== Pseudomonas aeruginosa atoB Acetyl-CoA acetyltransferase ==

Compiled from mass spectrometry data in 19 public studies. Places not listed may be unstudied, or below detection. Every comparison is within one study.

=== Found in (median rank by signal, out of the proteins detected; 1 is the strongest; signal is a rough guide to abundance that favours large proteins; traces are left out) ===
  pellicle biofilm — #33 of 1800 (1 study)
  cultured cells — #150 of 2700 (14 studies, middle half 84 to 300)
  cultured cells (Pseudomonas aeruginosa with Pseudomonas phage phiKZ) — #670 of 3000 (2 studies, 400 to 950)
  cultured cells (Pseudomonas aeruginosa with Pseudomonas phage WCHPA-P1) — #1400 of 3400 (1 study)
  intracellular in epithelial cells (Pseudomonas aeruginosa with Homo sapiens) — #2500 of 4200 (1 study)

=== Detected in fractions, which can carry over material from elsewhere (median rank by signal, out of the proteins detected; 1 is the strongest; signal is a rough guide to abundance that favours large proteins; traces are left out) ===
  cultured cells, membranes — #180 of 3600 (1 study)
  cultured cells, cell surface — #170 of 930 (1 study)
  cultured cells, soluble fraction — #470 of 2200 (1 study)

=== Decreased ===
  Pseudomonas aeruginosa clinical isolate LESB58 grown in cation-adjusted Mueller-Hinton broth | carbenicillin (4 h) vs untreated 4 h control | 1.7x (n=4)
  Pseudomonas aeruginosa UCBPP-PA14 cells in MOPS minimal medium | nutrient-replete growth vs 48 h nitrogen starvation | 6.1x (n=4)